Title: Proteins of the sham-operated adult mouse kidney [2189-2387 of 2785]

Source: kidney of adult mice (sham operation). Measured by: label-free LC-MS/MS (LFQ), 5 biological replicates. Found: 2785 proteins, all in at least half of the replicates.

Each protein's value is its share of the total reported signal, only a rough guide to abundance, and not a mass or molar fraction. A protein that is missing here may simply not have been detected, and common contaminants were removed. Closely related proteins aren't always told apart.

2189. Pgam5 (Serine/threonine-protein phosphatase PGAM5, mitochondrial)  7.7 ppm
2190. Eefsec (Selenocysteine-specific elongation factor)  7.6 ppm
2191. Tcea1 (Transcription elongation factor A protein 1)  7.6 ppm
2192. Mrpl20 (Large ribosomal subunit protein bL20m)  7.6 ppm
2193. Sgpl1 (Sphingosine-1-phosphate lyase 1)  7.6 ppm, detected in 4 of 5
2194. Rogdi (Protein rogdi homolog)  7.5 ppm, detected in 4 of 5
2195. Man2a1 (Alpha-mannosidase 2)  7.5 ppm
2196. Rbks (Ribokinase)  7.5 ppm, detected in 4 of 5
2197. Sirt5 (NAD-dependent protein deacylase sirtuin-5, mitochondrial)  7.5 ppm
2198. Pgpep1 (Pyroglutamyl-peptidase 1)  7.5 ppm
2199. Yars2 (Tyrosine--tRNA ligase, mitochondrial)  7.5 ppm
2200. Usp10 (Ubiquitin carboxyl-terminal hydrolase 10)  7.5 ppm
2201. Vps52 (Vacuolar protein sorting-associated protein 52 homolog)  7.5 ppm
2202. Ank1 (Ankyrin-1)  7.5 ppm
2203. Dcn (Decorin)  7.5 ppm, detected in 3 of 5
2204. Cgref1 (Cell growth regulator with EF hand domain protein 1)  7.5 ppm
2205. Cops6 (COP9 signalosome complex subunit 6)  7.5 ppm
2206. Clmn (Calmin)  7.5 ppm
2207. Snf8 (Vacuolar-sorting protein SNF8)  7.5 ppm, detected in 4 of 5
2208. Clcc1 (Chloride channel CLIC-like protein 1)  7.4 ppm
2209. Mien1 (Migration and invasion enhancer 1)  7.4 ppm
2210. Lum (Lumican)  7.4 ppm
2211. Snx18 (Sorting nexin-18)  7.4 ppm, detected in 3 of 5
2212. Sf3b2 (Splicing factor 3B subunit 2)  7.4 ppm
2213. Ap3m1 (AP-3 complex subunit mu-1)  7.4 ppm
2214. Gfus (GDP-L-fucose synthase)  7.4 ppm
2215. Mavs (Mitochondrial antiviral-signaling protein)  7.3 ppm
2216. mt-Nd2 (NADH-ubiquinone oxidoreductase chain 2)  7.3 ppm
2217. Cops5 (COP9 signalosome complex subunit 5)  7.3 ppm
2218. Nudt2 (Bis(5'-nucleosyl)-tetraphosphatase [asymmetrical])  7.3 ppm
2219. Strn3 (Striatin-3)  7.3 ppm
2220. Dynlrb1 (Dynein light chain roadblock-type 1)  7.3 ppm
2221. Mrpl3 (Large ribosomal subunit protein uL3m)  7.2 ppm, detected in 3 of 5
2222. Mcat (Malonyl-CoA-acyl carrier protein transacylase, mitochondrial)  7.2 ppm
2223. Apex1 (DNA repair nuclease/redox regulator APEX1)  7.2 ppm
2224. Gorasp2 (Golgi reassembly-stacking protein 2)  7.2 ppm, detected in 4 of 5
2225. Lrrc47 (Leucine-rich repeat-containing protein 47)  7.2 ppm
2226. Palld (Palladin)  7.2 ppm
2227. Arl8b (ADP-ribosylation factor-like protein 8B)  7.2 ppm, detected in 3 of 5
2228. Sec24d (SEC24 homolog D, COPII coat complex component)  7.2 ppm
2229. Serpinb1a (Leukocyte elastase inhibitor A)  7.2 ppm
2230. Gmds (GDP-mannose 4,6 dehydratase)  7.1 ppm, detected in 3 of 5
2231. Mrps11 (Small ribosomal subunit protein uS11m)  7.1 ppm
2232. Pdcd5 (Programmed cell death protein 5)  7.1 ppm
2233. Sptbn2 (Spectrin beta chain)  7.1 ppm, detected in 4 of 5
2234. Prpf40a (Pre-mRNA-processing factor 40 homolog A)  7.1 ppm, detected in 4 of 5
2235. Ephx1 (Epoxide hydrolase 1)  7.1 ppm
2236. Rangap1 (Ran GTPase-activating protein 1)  7.1 ppm
2237. Scamp3 (Secretory carrier-associated membrane protein 3)  7.1 ppm
2238. Snrnp200 (U5 small nuclear ribonucleoprotein 200 kDa helicase)  7.1 ppm
2239. S100a13 (Protein S100-A13)  7 ppm, detected in 4 of 5
2240. Setd3 (Actin-histidine N-methyltransferase)  7 ppm
2241. Hnrnpr (Heterogeneous nuclear ribonucleoprotein Q)  7 ppm
2242. Luc7l2 (Putative RNA-binding protein Luc7-like 2)  7 ppm
2243. Nagk (N-acetyl-D-glucosamine kinase)  7 ppm
2244. Ptpn23 (Tyrosine-protein phosphatase non-receptor type 23)  7 ppm
2245. Tpr (Nucleoprotein TPR)  6.9 ppm
2246. Nutf2 (Nuclear transport factor 2)  6.9 ppm
2247. Ppp1r12a (Protein phosphatase 1 regulatory subunit 12A)  6.9 ppm, detected in 4 of 5
2248. U2af1/U2af1l4 (Splicing factor U2AF 35 kDa subunit)  6.9 ppm, detected in 4 of 5
2249. Tmbim6 (Bax inhibitor 1)  6.9 ppm
2250. Kif3b (Kinesin-like protein KIF3B)  6.9 ppm, detected in 4 of 5
2251. Magoh/Magohb (Protein mago nashi homolog)  6.8 ppm
2252. Galnt1 (Polypeptide N-acetylgalactosaminyltransferase 1)  6.8 ppm
2253. Yes1 (Tyrosine-protein kinase Yes)  6.8 ppm
2254. Tcn2 (Transcobalamin-2)  6.8 ppm
2255. Mrpl47 (Large ribosomal subunit protein uL29m)  6.8 ppm, detected in 4 of 5
2256. Sfxn2 (Sideroflexin-2)  6.8 ppm, detected in 3 of 5
2257. Itgav (Integrin alpha-V)  6.8 ppm
2258. Snx27 (Sorting nexin-27)  6.7 ppm, detected in 4 of 5
2259. Lama1 (Laminin subunit alpha-1)  6.7 ppm
2260. Mboat7 (Membrane-bound acylglycerophosphatidylinositol O-acyltransferase MBOAT7)  6.7 ppm
2261. Sf1 (Splicing factor 1)  6.7 ppm
2262. Gsto1 (Glutathione S-transferase omega-1)  6.7 ppm
2263. Actl6a (Actin-like protein 6A)  6.6 ppm
2264. Dpm3 (Dolichol-phosphate mannosyltransferase subunit 3)  6.6 ppm, detected in 4 of 5
2265. Ap3s1 (AP-3 complex subunit sigma-1)  6.6 ppm
2266. Slc11a2 (Natural resistance-associated macrophage protein 2)  6.5 ppm
2267. Cul5 (Cullin-5)  6.5 ppm
2268. Stam (Signal transducing adapter molecule 1)  6.5 ppm
2269. Mcts1 (Malignant T-cell-amplified sequence 1)  6.5 ppm
2270. Tmx3 (Protein disulfide-isomerase TMX3)  6.5 ppm
2271. Pam16 (Mitochondrial import inner membrane translocase subunit TIM16)  6.5 ppm, detected in 4 of 5
2272. Hmgn5 (High mobility group nucleosome-binding domain-containing protein 5)  6.5 ppm, detected in 3 of 5
2273. Agtrap (Type-1 angiotensin II receptor-associated protein)  6.5 ppm
2274. Hook3 (Protein Hook homolog 3)  6.5 ppm
2275. Mbl1 (Mannose-binding protein A)  6.5 ppm, detected in 3 of 5
2276. Pnkd (Probable thioesterase PNKD)  6.4 ppm, detected in 4 of 5
2277. Rfk (Riboflavin kinase)  6.4 ppm
2278. Ivns1abp (Influenza virus NS1A-binding protein homolog)  6.4 ppm
2279. Lrg1 (Leucine-rich HEV glycoprotein)  6.4 ppm
2280. Golga2 (Golgin subfamily A member 2)  6.4 ppm
2281. Tmx2 (Thioredoxin-related transmembrane protein 2)  6.4 ppm
2282. Galnt3 (Polypeptide N-acetylgalactosaminyltransferase 3)  6.3 ppm
2283. Hbb-y (Hemoglobin subunit epsilon-Y2)  6.3 ppm, detected in 4 of 5
2284. Dhrs11 (Dehydrogenase/reductase SDR family member 11)  6.3 ppm, detected in 4 of 5
2285. Glb1 (Beta-galactosidase)  6.3 ppm, detected in 4 of 5
2286. Tbrg4 (FAST kinase domain-containing protein 4)  6.3 ppm
2287. Mogat1 (2-acylglycerol O-acyltransferase 1)  6.3 ppm
2288. Ptprk (Receptor-type tyrosine-protein phosphatase kappa)  6.3 ppm
2289. Tbc1d10a (TBC1 domain family member 10A)  6.3 ppm, detected in 4 of 5
2290. Cldn2 (Claudin-2)  6.3 ppm
2291. Prelp (Prolargin)  6.3 ppm
2292. Mrps30 (Large ribosomal subunit protein mL65)  6.3 ppm
2293. Timp3 (Metalloproteinase inhibitor 3)  6.2 ppm, detected in 4 of 5
2294. Rnase4 (Ribonuclease 4)  6.2 ppm
2295. Nat2 (Arylamine N-acetyltransferase 2)  6.2 ppm
2296. Hax1 (HCLS1-associated protein X-1)  6.2 ppm, detected in 4 of 5
2297. Kcnj10 (ATP-sensitive inward rectifier potassium channel 10)  6.2 ppm, detected in 4 of 5
2298. Pex10 (Peroxisome biogenesis factor 10)  6.2 ppm
2299. Puf60 (Poly(U)-binding-splicing factor PUF60)  6.2 ppm, detected in 4 of 5
2300. Banf1 (Barrier-to-autointegration factor)  6.2 ppm, detected in 4 of 5
2301. Sel1l (Protein sel-1 homolog 1)  6.2 ppm
2302. Spta1 (Spectrin alpha chain, erythrocytic 1)  6.1 ppm, detected in 4 of 5
2303. Cbx1 (Chromobox protein homolog 1)  6.1 ppm, detected in 4 of 5
2304. Arg2 (Arginase-2, mitochondrial)  6.1 ppm, detected in 3 of 5
2305. Ptgr1 (Prostaglandin reductase 1)  6.1 ppm, detected in 3 of 5
2306. Prmt5 (Protein arginine N-methyltransferase 5)  6.1 ppm
2307. Ndufaf3 (NADH dehydrogenase [ubiquinone] 1 alpha subcomplex assembly factor 3)  6.1 ppm
2308. Czib (CXXC motif containing zinc binding protein)  6 ppm, detected in 3 of 5
2309. Coq10b (Coenzyme Q-binding protein COQ10 homolog B, mitochondrial)  6 ppm
2310. Maoa (Amine oxidase [flavin-containing] A)  6 ppm
2311. Coro1a (Coronin-1A)  6 ppm
2312. Rmnd1 (Required for meiotic nuclear division protein 1 homolog)  6 ppm, detected in 4 of 5
2313. Gpr107 (Protein GPR107)  6 ppm
2314. Hdhd5 (Haloacid dehalogenase-like hydrolase domain-containing 5)  6 ppm, detected in 4 of 5
2315. Bag6 (Large proline-rich protein BAG6)  6 ppm
2316. Ca5b (Carbonic anhydrase 5B, mitochondrial)  6 ppm
2317. Mrpl14 (Large ribosomal subunit protein uL14m)  6 ppm, detected in 4 of 5
2318. Slc10a2 (Ileal sodium/bile acid cotransporter)  5.9 ppm, detected in 3 of 5
2319. Wls (Protein wntless homolog)  5.9 ppm
2320. Sorbs1 (Sorbin and SH3 domain-containing protein 1)  5.9 ppm
2321. Tspan14 (Tetraspanin-14)  5.9 ppm
2322. Poldip2 (Polymerase delta-interacting protein 2)  5.9 ppm
2323. Htra2 (Serine protease HTRA2, mitochondrial)  5.9 ppm
2324. Acsf2 (Medium-chain acyl-CoA ligase ACSF2, mitochondrial)  5.9 ppm, detected in 4 of 5
2325. Pdap1 (28 kDa heat- and acid-stable phosphoprotein)  5.9 ppm, detected in 4 of 5
2326. Gnpnat1 (Glucosamine 6-phosphate N-acetyltransferase)  5.9 ppm
2327. Pspc1 (Paraspeckle component 1)  5.9 ppm, detected in 4 of 5
2328. Emc3 (ER membrane protein complex subunit 3)  5.9 ppm
2329. Snrpc (U1 small nuclear ribonucleoprotein C)  5.9 ppm, detected in 4 of 5
2330. Slc22a22 (Solute carrier family 22 member 22)  5.9 ppm, detected in 3 of 5
2331. Arl3 (ADP-ribosylation factor-like protein 3)  5.8 ppm, detected in 4 of 5
2332. Acin1 (Apoptotic chromatin condensation inducer in the nucleus)  5.8 ppm
2333. Mrps21 (Small ribosomal subunit protein bS21m)  5.8 ppm
2334. Mrpl49 (Large ribosomal subunit protein mL49)  5.8 ppm, detected in 4 of 5
2335. Cmtm6 (CKLF-like MARVEL transmembrane domain-containing protein 6)  5.8 ppm
2336. Flad1 (FAD synthase)  5.8 ppm, detected in 4 of 5
2337. Rragc/Rragd (Ras-related GTP-binding protein C)  5.8 ppm, detected in 4 of 5
2338. Prpsap2 (Phosphoribosyl pyrophosphate synthase-associated protein 2)  5.8 ppm, detected in 4 of 5
2339. Ptpn6 (Tyrosine-protein phosphatase non-receptor type 6)  5.8 ppm
2340. Htt (Huntingtin)  5.8 ppm, detected in 3 of 5
2341. Tjp1 (Tight junction protein 1)  5.8 ppm
2342. Dhrs3 (Short-chain dehydrogenase/reductase 3)  5.8 ppm
2343. Tmpo (Lamina-associated polypeptide 2, isoforms beta/delta/epsilon/gamma)  5.8 ppm, detected in 3 of 5
2344. Pabpn1 (Polyadenylate-binding protein 2)  5.7 ppm, detected in 4 of 5
2345. Cryab (Alpha-crystallin B chain)  5.7 ppm, detected in 3 of 5
2346. Gyg1 (Glycogenin-1)  5.7 ppm, detected in 3 of 5
2347. Map7 (Ensconsin)  5.7 ppm, detected in 3 of 5
2348. Paip1 (Polyadenylate-binding protein-interacting protein 1)  5.7 ppm, detected in 3 of 5
2349. Casp6 (Caspase-6)  5.7 ppm
2350. Cyp2d22 (Cytochrome P450)  5.7 ppm
2351. Uba3 (NEDD8-activating enzyme E1 catalytic subunit)  5.7 ppm, detected in 4 of 5
2352. Msi2 (RNA-binding protein Musashi homolog 2)  5.6 ppm
2353. A1cf (APOBEC1 complementation factor)  5.6 ppm
2354. Gtf2i (General transcription factor II-I)  5.6 ppm, detected in 3 of 5
2355. Fn3k (Fructosamine-3-kinase)  5.6 ppm
2356. Carhsp1 (Calcium-regulated heat stable protein 1)  5.6 ppm, detected in 4 of 5
2357. Mup3 (Major urinary protein 3)  5.6 ppm
2358. Fmo4 (Dimethylaniline monooxygenase [N-oxide-forming] 4)  5.6 ppm, detected in 4 of 5
2359. Slc6a6 (Sodium- and chloride-dependent taurine transporter)  5.5 ppm
2360. Sdc4 (Syndecan-4)  5.5 ppm, detected in 4 of 5
2361. Ppig (Peptidyl-prolyl cis-trans isomerase G)  5.5 ppm
2362. Wdr77 (Methylosome protein WDR77)  5.5 ppm, detected in 3 of 5
2363. Birc6 (Dual E2 ubiquitin-conjugating enzyme/E3 ubiquitin-protein ligase BIRC6)  5.5 ppm
2364. Cpm (Carboxypeptidase M)  5.5 ppm, detected in 3 of 5
2365. Nubpl (Iron-sulfur cluster transfer protein NUBPL)  5.5 ppm, detected in 4 of 5
2366. Rai14 (Ankycorbin)  5.5 ppm
2367. Stx4 (Syntaxin-4)  5.5 ppm
2368. Tmem135 (Transmembrane protein 135)  5.5 ppm
2369. Prrc1 (Protein PRRC1)  5.5 ppm, detected in 4 of 5
2370. Stx12 (Syntaxin-12)  5.5 ppm
2371. Efhd2 (EF-hand domain-containing protein D2)  5.5 ppm
2372. Slc44a2 (Choline transporter-like protein 2)  5.4 ppm
2373. Ptcd3 (Small ribosomal subunit protein mS39)  5.4 ppm
2374. Rpe (Ribulose-phosphate 3-epimerase)  5.4 ppm, detected in 4 of 5
2375. Slc9a3 (Sodium/hydrogen exchanger 3)  5.4 ppm, detected in 4 of 5
2376. Mthfs (5-formyltetrahydrofolate cyclo-ligase)  5.4 ppm, detected in 4 of 5
2377. Srp9 (Signal recognition particle 9 kDa protein)  5.3 ppm, detected in 4 of 5
2378. Surf1 (Surfeit locus protein 1)  5.3 ppm, detected in 4 of 5
2379. Dysf (Dysferlin)  5.3 ppm
2380. Azgp1 (Zinc-alpha-2-glycoprotein)  5.3 ppm, detected in 4 of 5
2381. Dtnb (Dystrobrevin beta)  5.3 ppm
2382. Ube3a (Ubiquitin-protein ligase E3A)  5.3 ppm, detected in 4 of 5
2383. Ufd1 (Ubiquitin recognition factor in ER-associated degradation protein 1)  5.3 ppm
2384. Rhog (Rho-related GTP-binding protein RhoG)  5.3 ppm, detected in 3 of 5
2385. Gmppa (Mannose-1-phosphate guanylyltransferase regulatory subunit alpha)  5.3 ppm
2386. Glmp (Glycosylated lysosomal membrane protein)  5.3 ppm
2387. Arhgef7 (Rho guanine nucleotide exchange factor 7)  5.3 ppm